== Effect of the BRD4 inhibitor ZL0454 on extracellular vesicle proteins in bronchoalveolar lavage fluid of poly I:C-treated mice ==

Mice were given poly I:C, a synthetic double-stranded RNA that activates toll-like receptor 3 and triggers NF-κB/RelA-driven innate airway inflammation. One group also received ZL0454, a bromodomain inhibitor designed to be selective for BRD4, a chromatin reader that helps NF-κB switch on inflammatory genes. Extracellular vesicles from bronchoalveolar lavage fluid were compared with those from mice given poly I:C alone.

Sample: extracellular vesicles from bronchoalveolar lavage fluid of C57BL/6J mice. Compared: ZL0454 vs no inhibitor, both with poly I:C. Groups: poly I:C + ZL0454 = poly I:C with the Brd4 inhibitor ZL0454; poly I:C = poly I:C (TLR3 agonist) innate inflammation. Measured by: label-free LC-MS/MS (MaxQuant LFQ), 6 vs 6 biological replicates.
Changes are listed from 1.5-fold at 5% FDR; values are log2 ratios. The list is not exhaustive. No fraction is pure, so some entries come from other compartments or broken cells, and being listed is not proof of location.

Of 93 proteins tested, 7 were higher and 12 lower in “poly I:C + ZL0454” than in “poly I:C”.

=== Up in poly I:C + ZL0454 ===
{"gene": "Cyb5a", "description": "Cytochrome b5", "log2_ratio": "+3.2", "consistent_replicates": "5/5"}
{"gene": "Ces1c", "description": "Carboxylesterase 1C", "log2_ratio": "+2.7", "consistent_replicates": "6/6"}
{"gene": "Bpifb9a", "description": "Vomeromodulin", "log2_ratio": "+2.6", "consistent_replicates": "6/6"}
{"gene": "Tuba1c/Tuba1a/Tuba1b/…", "description": "Tubulin alpha-1C chain", "log2_ratio": "+2.2", "consistent_replicates": "6/6"}
{"gene": "Tspan8", "description": "Tetraspanin-8", "log2_ratio": "+1.9", "consistent_replicates": "3/3"}
{"gene": "Serpina3k", "description": "Serine protease inhibitor A3K", "log2_ratio": "+1.5", "consistent_replicates": "6/6"}
{"gene": "Serpina1e", "description": "Alpha-1-antitrypsin 1-5", "log2_ratio": "+1.1", "consistent_replicates": "6/6"}

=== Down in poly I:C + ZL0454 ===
{"gene": "Apoe", "protein_name": "Apolipoprotein E", "log2_ratio": -5.3, "consistent_replicates": "6/6"}
{"gene": "Fn1", "protein_name": "Fibronectin", "log2_ratio": -4.1, "consistent_replicates": "6/6"}
{"gene": "Hrg", "protein_name": "Histidine-rich glycoprotein", "log2_ratio": -2.8, "consistent_replicates": "6/6"}
{"gene": "Fgg", "protein_name": "Fibrinogen gamma chain", "log2_ratio": -2.2, "consistent_replicates": "5/5"}
{"gene": "Clu", "protein_name": "Clusterin", "log2_ratio": -2.2, "consistent_replicates": "6/6"}
{"gene": "Cd5l", "protein_name": "CD5 antigen-like", "log2_ratio": -2.1, "consistent_replicates": "2/2"}
{"gene": "Pzp", "protein_name": "Pregnancy zone protein", "log2_ratio": -2.1, "consistent_replicates": "5/6"}
{"gene": "Psma1", "protein_name": "Proteasome subunit alpha type-1", "log2_ratio": -1.9, "consistent_replicates": "3/3"}
{"gene": "Plg", "protein_name": "Plasminogen", "log2_ratio": -1.7, "consistent_replicates": "6/6"}
{"gene": "Cp", "protein_name": "Ceruloplasmin", "log2_ratio": -1.6, "consistent_replicates": "5/5"}
{"gene": "Ighm", "protein_name": "Immunoglobulin heavy constant mu", "log2_ratio": -1.6, "consistent_replicates": "6/6"}
{"gene": "Igkc", "protein_name": "Immunoglobulin kappa constant", "log2_ratio": -1.4, "consistent_replicates": "6/6"}

The decreases are dominated by plasma and immune proteins, including apolipoprotein E, fibronectin, histidine-rich glycoprotein, fibrinogen gamma, clusterin, CD5 antigen-like, pregnancy zone protein, plasminogen, ceruloplasmin and immunoglobulin mu and kappa. These can enter lavage fluid by exudation and co-isolate with vesicles, so they need not be true vesicle cargo. The increases include the ER membrane protein cytochrome b5, carboxylesterase 1C, the airway secretory protein vomeromodulin and the tetraspanin Tspan8.